Chlorocebus sabaeus DAPK1, Death associated protein kinase 1

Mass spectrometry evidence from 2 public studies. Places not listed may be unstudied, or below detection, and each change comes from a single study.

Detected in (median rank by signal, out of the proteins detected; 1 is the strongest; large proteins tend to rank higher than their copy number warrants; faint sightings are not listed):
- Vero E6 cells  rank 3400 of 6100 (1 study)
- Vero E6 cells (Chlorocebus sabaeus with Severe acute respiratory syndrome coronavirus 2)  rank 3400 of 6100 (1 study)
- COS-7 cells  rank 4500 of 7900 (1 study)